# Protein composition of the horse common digital extensor tendon (1 to 239 of 3838)

The common digital extensor tendon runs down the front of the horse's limb and mainly positions the hoof, so it bears relatively low loads. Whole tendon from young and old horses was powdered under liquid nitrogen, extracted in SDS and analysed by label-free data-independent acquisition mass spectrometry.

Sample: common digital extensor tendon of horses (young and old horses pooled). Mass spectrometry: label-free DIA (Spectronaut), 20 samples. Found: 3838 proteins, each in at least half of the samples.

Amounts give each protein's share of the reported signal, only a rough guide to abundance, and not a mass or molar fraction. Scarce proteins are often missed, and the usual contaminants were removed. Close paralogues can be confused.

Decorin (DCN) [O46542]: 16%; Fibromodulin (FMOD) [A0A9L0QXV6]: 7.7%; Proline and arginine rich end leucine rich repeat protein (PRELP) [F6RZ46]: 6.8%; Lumican (LUM) [F6SKT2]: 3.4%; Albumin (ALB) [A0A3Q2I2E9]: 3.1%; Mimecan (OGN) [A0A9L0RCU7]: 3.1%; Cartilage oligomeric matrix protein (COMP) [F6U3D3]: 2.6%; Collagen alpha-2(I) chain (COL1A2) [F6RTI8]: 2.4%; Hemoglobin subunit alpha (HBA) [P01958]: 2.1%; Globin A1 (HBB) [F6RDD3]: 1.6%.
Serotransferrin (TF) [P27425]: 1.6%; Actin beta (ACTB) [A0A3Q2KTQ9]: 1.3%; Collagen type VI alpha 2 chain (COL6A2) [A0A9L0T114]: 1.2%; Apolipoprotein A-I (APOA1) [A0A9L0RR06]: 1.2%; Collagen type I alpha 1 chain (COL1A1) [A0A9L0RB71]: 1.1%; Collagen type VI alpha 1 chain (COL6A1) [A0A3Q2KM06]: 1%; Vimentin (VIM) [F7B5C4]: 1%; Angiopoietin like 7 (ANGPTL7) [F7DQI1]: 1%; Collagen type VI alpha 3 chain (COL6A3) [A0A5F5PTP6]: 1%; Annexin (ANXA2) [F6ZI51]: 0.95%.
Biglycan (BGN) [O46403]: 0.93%; Histone H2A (A0A3Q2GT62): 0.9%; Asporin (ASPN) [A0A9L0SRJ6]: 0.79%; Protein S100 (S100A4) [F6UF75]: 0.7%; Keratocan (KERA) [A0A9L0S694]: 0.67%; AHNAK nucleoprotein (AHNAK) [A0A3Q2HJF2]: 0.61%; Collagen type XII alpha 1 chain (COL12A1) [A0A3Q2HPX3]: 0.57%; Catalase (CAT) [A0A3Q2I6E8]: 0.52%; Ig-like domain-containing protein (A0A3Q2I744): 0.49%; Ig-like domain-containing protein (H9GZT5): 0.46%.
Lamin A/C (LMNA) [F6ZY40]: 0.36%; Alpha-1-antitrypsin (SPI2) [A0A5F5PRE7]: 0.34%; Histone H2B (H2BC21) [A0A3Q2ID58]: 0.33%; Gelsolin (GSN) [A0A9L0TSS0]: 0.3%; Cartilage intermediate layer protein 2 (CILP2) [F7CCP9]: 0.29%; Glyceraldehyde-3-phosphate dehydrogenase (GAPDH) [F6YV40]: 0.29%; Carboxylic ester hydrolase (LOC100050685) [A0A9L0SFT5]: 0.29%; Annexin (ANXA5) [A0A3Q2I5B6]: 0.29%; Heat shock cognate 71 kDa protein (HSPA8) [A2Q0Z1]: 0.28%; Tropomyosin 4 (TPM4) [F6ZBW3]: 0.27%.
Alpha-2-HS-glycoprotein (AHSG) [A0A5F5Q0V8]: 0.25%; Thrombospondin 4 (THBS4) [F7E0P3]: 0.25%; Phosphatidylethanolamine-binding protein 1 (PEBP1) [F6QXW2]: 0.25%; H1.2 linker histone, cluster member (H1-2) [A0A9L0RHQ8]: 0.25%; Methanethiol oxidase (SELENBP1) [A0A5F5PKV5]: 0.25%; Histone H4 (A0A9L0RSJ9): 0.22%; Alpha-1-B glycoprotein (A1BG) [F6VJR6]: 0.21%; Thy-1 membrane glycoprotein (THY1) [F6ZC75]: 0.21%; Myocilin (MYOC) [F6QKR7]: 0.2%; Transforming growth factor-beta-induced protein ig-h3 (TGFBI) [F6UMQ4]: 0.2%.
Pyruvate kinase (PKM) [A0A3Q2I196]: 0.2%; Actin, aortic smooth muscle (ACTA2) [A0A3Q2H049]: 0.18%; Serpin family F member 1 (SERPINF1) [F7BKE1]: 0.18%; Dolichyl-diphosphooligosaccharide--protein glycosyltransferase subunit 1 (RPN1) [A0A3Q2HGV6]: 0.17%; Tubulin beta chain (TUBB4B) [A0A3Q2H3R5]: 0.17%; Annexin A1 (ANXA1) [Q8HZM6]: 0.17%; Histone H3 (H3-3A) [A0A9R1SHG0]: 0.17%; Antithrombin-III (SERPINC1) [F7CYR1]: 0.17%; Adiponectin, C1Q and collagen domain containing (ADIPOQ) [F7DZE7]: 0.17%; Negative regulator of ubiquitin like proteins 1 (NUB1) [A0A9L0R225]: 0.16%.
Alpha-enolase (ENO1) [A0A3Q2IEM4]: 0.16%; Heat shock 70kDa protein 1A (HSPA1A) [A0A9L0RZP4]: 0.16%; Myosin light polypeptide 6 (MYL6) [A0A3Q2LC54]: 0.15%; Prothymosin alpha (LOC100051754) [A0A3Q2H613]: 0.15%; Cadherin-13 (CDH13) [A0A3Q2I3G5]: 0.14%; Caveolae associated protein 1 (CAVIN1) [F7CS30]: 0.14%; Protein S100-A10 (S100A10) [A0A9L0TBL5]: 0.14%; Actin gamma 1 (ACTG1) [F7A5E3]: 0.14%, found in 19 of 20; Filamin A (FLNA) [F7BH02]: 0.14%; 40S ribosomal protein S21 (RPS21) [A0A9L0SPL6]: 0.14%.
Superoxide dismutase (SOD3) [A0A9L0SUY6]: 0.13%; 14-3-3 protein beta/alpha (YWHAB) [A0A9L0RLM0]: 0.13%; Transgelin (TAGLN2) [F6QXN5]: 0.13%; Superoxide dismutase [Cu-Zn] (SOD1) [P00443]: 0.13%; Transgelin (TAGLN) [A0A5F5PZ70]: 0.13%; Tenascin C (TNC) [F6PN81]: 0.13%; ATP synthase subunit beta, mitochondrial (ATP5F1B) [A0A9L0TKA3]: 0.13%; 14-3-3 protein zeta/delta (YWHAZ) [F6XEB4]: 0.13%; EH domain containing 2 (EHD2) [A0A3Q2GXS8]: 0.13%; H1.1 linker histone, cluster member (H1-1) [F6W8C3]: 0.13%, found in 14 of 20.
Caveolae associated protein 3 (CAVIN3) [F7DT73]: 0.12%; Milk fat globule EGF and factor V/VIII domain containing (MFGE8) [F7B0S3]: 0.12%; Fibronectin (FN1) [Q28377]: 0.12%; High mobility group protein B1 (HMGB1) [Q08IE6]: 0.12%; Clusterin (CLU) [Q29482]: 0.11%; Alpha-actinin-4 (ACTN4) [A0A3Q2GVL2]: 0.11%; Peptidyl-prolyl cis-trans isomerase (PPIA) [F6X6A6]: 0.1%; Omega-amidase NIT2 (NIT2) [A0A9L0TJV1]: 0.1%; Profilin (A0A3Q2HRV7): 0.1%; Lymphocyte cytosolic protein 1 (LCP1) [A0A5F5Q0H5]: 0.1%.
Elongation factor 1-alpha (EEF1A1) [F6UME7]: 0.1%; Purine nucleoside phosphorylase (LOC100072592) [A0A5F5PXE6]: 0.095%; Alpha-2-macroglobulin (A2M) [F6RI47]: 0.094%; Thioredoxin (TXN) [O97508]: 0.094%; Phosphoglycerate kinase 1 (PGK1) [P00559]: 0.093%; Myosin regulatory light polypeptide 9 (MYL9) [A0A9L0RJA9]: 0.092%; Heat shock protein HSP 90-beta (HSP90AB1) [Q9GKX8]: 0.09%; Cartilage intermediate layer protein (CILP) [F7C2J3]: 0.089%; Olfactomedin like 1 (OLFML1) [F6QLR9]: 0.088%; Endoplasmin (HSP90B1) [A0A9L0T291]: 0.086%.
Heparan sulfate proteoglycan 2 (HSPG2) [A0A5F5Q1G3]: 0.084%; Cofilin-2 (CFL2) [F7CT91]: 0.084%; Malate dehydrogenase (MDH2) [F6TYW4]: 0.083%; Triosephosphate isomerase (TPI1) [F6TZS9]: 0.082%; Tenascin XB (TNXB) [A0A9L0RCA7]: 0.081%; Actin beta like 2 (ACTBL2) [F7AHF3]: 0.081%; Tropomyosin beta chain (TPM2) [A0A3Q2ID93]: 0.08%; Peptidyl-prolyl cis-trans isomerase E (PPIE) [A0A3Q2LAY6]: 0.08%, found in 14 of 20; Lamin B2 (LMNB2) [A0A3Q2HU54]: 0.079%; Cysteine and glycine-rich protein 1 (CSRP1) [A0A9L0SM87]: 0.078%.
Microfibril associated protein 4 (MFAP4) [A0A3Q2HNH0]: 0.078%; ATP synthase subunit alpha (ATP5F1A) [F6XUJ2]: 0.076%; Haptoglobin (LOC100067869) [A0A9L0RUS5]: 0.075%; Collagen alpha-1(II) chain (COL2A1) [A0A9L0RSX4]: 0.075%; Plastin-3 (PLS3) [F7AGA5]: 0.075%; Histidine-rich glycoprotein (HRG) [F6ZI35]: 0.074%; Galectin (LGALS1) [A0A9L0R105]: 0.074%; C-type lectin domain family 3 member B (CLEC3B) [A0A3Q2GT53]: 0.074%; Protein S100 (S100A11) [F7BND9]: 0.073%; Tubulin alpha chain (TUBA1A) [A0A3Q2GY21]: 0.073%.
Peroxiredoxin-6 (PRDX6) [F7AXI9]: 0.072%; Fibrillin 1 (FBN1) [F7CKI7]: 0.072%; Peptidyl-prolyl cis-trans isomerase B (PPIB) [F6X2E1]: 0.071%; L-lactate dehydrogenase (LDHA) [A0A9L0S7B8]: 0.07%; Peroxiredoxin-1 (PRDX1) [F6S6J4]: 0.068%; Protein AMBP (AMBP) [A0A5F5PEG5]: 0.067%; Glyceraldehyde-3-phosphate dehydrogenase (F6Y457): 0.067%, found in 16 of 20; Procollagen C-endopeptidase enhancer (PCOLCE) [F6WZ69]: 0.067%; Aspartate aminotransferase (GOT1) [A0A9L0TGC2]: 0.066%; Fetuin B (FETUB) [F6RRV1]: 0.064%.
Calmodulin 1 (CALM1) [A0A5F5PI70]: 0.063%; Protein disulfide-isomerase (PDIA3) [A0A9L0SBW6]: 0.063%; Cofilin-1 (CFL1) [F7DXG8]: 0.063%; Beta-2-glycoprotein 1 (APOH) [F6Z041]: 0.062%; Stromelysin-1 (MMP3) [Q28397]: 0.062%; Cytoskeleton associated protein 4 (CKAP4) [F6VUR4]: 0.062%; GTP-binding nuclear protein Ran (RAN) [A0A3Q2HC57]: 0.06%; Dihydropyrimidinase-related protein 2 (DPYSL2) [A0A9L0SPS8]: 0.059%; NADH-cytochrome b5 reductase (CYB5R3) [A0A9L0SKQ3]: 0.058%; Malate dehydrogenase (MDH1) [A0A9L0S5Z4]: 0.056%.
Glutathione S-transferase (LOC100058329) [F6Z2I7]: 0.056%; Transketolase (TKT) [A0A9L0SW60]: 0.056%; Guanine nucleotide-binding protein G(I)/G(S)/G(T) subunit beta-1 (GNB1) [A0A3Q2LQH7]: 0.056%; ABI family member 3 binding protein (ABI3BP) [A0A3Q2KRV3]: 0.056%; RAB5A, member RAS onco family (RAB5A) [F6Z904]: 0.055%; Plectin (PLEC) [A0A9L0RSR0]: 0.055%; Heat shock protein beta-1 (HSPB1) [A0A3Q2GTN6]: 0.055%; L-lactate dehydrogenase (LDHB) [A0A3Q2LJK9]: 0.054%; Fructose-bisphosphate aldolase (ALDOA) [A0A3Q2L254]: 0.054%; Galectin (LGALS3) [A0A3Q2GXQ7]: 0.053%.
Heterogeneous nuclear ribonucleoprotein K (HNRNPK) [F6Q4Q1]: 0.052%; Tenomodulin (TNMD) [Q95M14]: 0.052%; Myosin heavy chain 10 (MYH10) [A0A9L0SC87]: 0.052%; Myosin light chain 12B (MYL12B) [A0A3Q2I4V9]: 0.052%; Superoxide dismutase (SOD2) [A0A9L0S7T2]: 0.051%; Serpin family D member 1 (SERPIND1) [F7BM31]: 0.049%; 78 kDa glucose-regulated protein (HSPA5) [F6YG82]: 0.048%; Glutathione S-transferase (LOC100059533) [A0A9L0RPC4]: 0.048%; Ragulator complex protein LAMTOR3 (LAMTOR3) [F6ZMH3]: 0.048%; Ras-related protein Rab-7a (RAB7A) [A0A9L0SM62]: 0.048%.
Small ribosomal subunit protein uS2 (RPSA) [F6ZW84]: 0.047%; protein deglycase (PARK7) [A0A9L0SBB9]: 0.047%; Fibrinogen gamma chain (FGG) [F6W2Y1]: 0.047%; Rho GDP-dissociation inhibitor 1 (ARHGDIA) [F6W039]: 0.046%; Vinculin (VCL) [A0A9L0RX02]: 0.046%; threonine--tRNA ligase (TARS2) [F7CP98]: 0.045%, found in 18 of 20; Fibrinogen beta chain (FGB) [F6PH38]: 0.045%; Phosphoglucomutase 1 (PGM1) [A0A9L0R332]: 0.045%; 5'-nucleotidase (NT5E) [A0A3Q2H8Y8]: 0.045%; Thymosin beta-4 (TMSB4) [P62327]: 0.044%.
Ubiquitin carboxyl extension protein 80 (RPS27A) [A0A9L0QXB7]: 0.044%; Calreticulin (CALR) [A0A9L0RBQ7]: 0.044%; Complement C3 (C3) [A0A9L0TEW9]: 0.043%; Myosin-9 (MYH9) [F6X485]: 0.043%; Small ribosomal subunit protein uS3 (RPS3) [F7BA94]: 0.043%; Guanine deaminase (GDA) [A0A9L0RTS0]: 0.043%; Dihydropyrimidinase like 3 (DPYSL3) [F6WC66]: 0.042%; Heterogeneous nuclear ribonucleoprotein D (HNRNPD) [F6Z0C6]: 0.042%; Actinin alpha 2 (ACTN2) [A0A3Q2I1T1]: 0.042%; Tetraspanin (CD9) [A0A9L0RYK0]: 0.042%.
Sidoreflexin (SFXN3) [A0A9L0TUR0]: 0.041%; Transaldolase (TALDO1) [A0A5F5PF23]: 0.041%; Heat shock protein HSP 90-alpha (HSP90AA1) [Q9GKX7]: 0.041%; Extracellular matrix protein 1 (ECM1) [F6QYS3]: 0.041%; Desmin (DES) [A0A3Q2LUC4]: 0.04%; Transitional endoplasmic reticulum ATPase (VCP) [A0A3Q2HWP9]: 0.04%; Profilin (PFN1) [F6UJ33]: 0.04%; Glutathione S-transferase omega (GSTO1) [A0A5F5PNA8]: 0.04%; Voltage-dependent anion-selective channel protein 2 (VDAC2) [A0A9L0STX8]: 0.039%; Fibrinogen alpha chain (FGA) [A0A3Q2HTG2]: 0.039%.
Serpin family B member 9 (SERPINB9) [F6Q892]: 0.039%; Tensin 2 (TNS2) [A0A3Q2HWM6]: 0.039%, found in 19 of 20; Ig-like domain-containing protein (A0A9L0SDG9): 0.039%; Annexin (ANXA4) [F6S9R7]: 0.039%; Immunoglobulin heavy constant mu (IGHM) [A0A3Q2H908]: 0.038%; Olfactomedin like 3 (OLFML3) [A0A5F5PWX1]: 0.038%; aldehyde dehydrogenase (NAD(+)) (ALDH1A1) [A0A3Q2KZJ6]: 0.038%; Glutathione peroxidase (GPX3) [A0A9L0SW24]: 0.038%; Angiotensinogen (AGT) [F6W4R2]: 0.038%; LIM and SH3 domain protein 1 (LASP1) [A0A3Q2HWA0]: 0.038%.
Aldo-keto reductase family 1 member B1 (AKR1B1) [A0A3Q2HCD2]: 0.038%; Synaptophysin like 1 (SYPL1) [A0A3Q2HJM2]: 0.037%; Tubulin beta chain (TUBB) [A0A9R1SR95]: 0.037%; Nucleoside diphosphate kinase (NME1) [A0A9L0RRS1]: 0.037%; SH3 domain-binding glutamic acid-rich-like protein 1 (SH3BGRL) [F6RMM1]: 0.037%; Aspartate aminotransferase, mitochondrial (GOT2) [P08907]: 0.037%; Phosphoglycerate mutase (PGAM1) [F7DQS6]: 0.037%; Inter-alpha-trypsin inhibitor heavy chain H1 (ITIH1) [A0A9L0S1S1]: 0.037%; Unc-119 lipid binding chaperone B (UNC119B) [A0A9L0SKF7]: 0.037%, found in 16 of 20; Caveolin-1 (CAV1) [Q2QLB0]: 0.036%.
Ras suppressor protein 1 (RSU1) [A0A5F5Q1L6]: 0.036%; Sushi domain-containing protein (CFH) [F7E3H8]: 0.036%; Collagen type XVIII alpha 1 chain (COL18A1) [F6XNR9]: 0.036%; Fibulin-1 (FBLN1) [A0A3Q2GXX5]: 0.035%; Guanine nucleotide-binding protein G(i) subunit alpha-2 (GNAI2) [A0A9L0TJ76]: 0.035%; Coagulation factor XIII A chain (F13A1) [F6UZI2]: 0.035%; Poly(rC) binding protein 1 (PCBP1) [A0A9L0SKS1]: 0.034%; Hemopexin (HPX) [F6X1I8]: 0.034%; Actin, gamma-enteric smooth muscle (ACTG2) [F6Z8K0]: 0.034%, found in 16 of 20; Ig-like domain-containing protein (A0A3Q2LJM7): 0.033%.
Alpha-1-antiproteinase 2 (P38029): 0.033%; Moesin (MSN) [A0A3Q2HM18]: 0.033%; Prothrombin (F2) [F7BFJ1]: 0.033%; Peroxisomal targeting signal 1 receptor (PEX5) [F7AGZ6]: 0.033%, found in 11 of 20; 3-hydroxyacyl-CoA dehydrogenase (CYP2U1) [F7CPH9]: 0.032%; Adenosylhomocysteinase (AHCY) [F6VIG9]: 0.032%; AHNAK nucleoprotein 2 (A0A5F5PN84): 0.032%; Cysteine-rich protein 2 (CRIP2) [A0A9L0SV04]: 0.032%; Thymopoietin (TMPO) [A0A5F5PV98]: 0.032%; Amine oxidase (G6PC1) [F7DLT3]: 0.032%.
Basal cell adhesion molecule (BCAM) [A0A9L0SUV9]: 0.032%; Lysosomal associated membrane protein 2 (LAMP2) [A0A3Q2H8U6]: 0.032%; Transmembrane protein 43 (TMEM43) [A0A3Q2I1L2]: 0.032%; Caldesmon 1 (CALD1) [A0A3Q2I686]: 0.032%; Adenylyl cyclase-associated protein (CAP1) [A0A9L0R5P4]: 0.032%; WD repeat domain 1 (WDR1) [F6Z8W0]: 0.032%; Protein disulfide-isomerase (P4HB) [F7B821]: 0.032%; Filamin B (FLNB) [F6XT77]: 0.032%; Serpin family G member 1 (SERPING1) [F7CZW9]: 0.032%.

Small leucine-rich proteoglycans lead the list, with decorin, fibromodulin, PRELP, lumican and mimecan at the top and COMP close behind. Cross-linked fibrillar collagen dissolves poorly in detergent buffers, so type I collagen chains are likely under-represented. Albumin, haemoglobin and transferrin come from blood held in the tissue.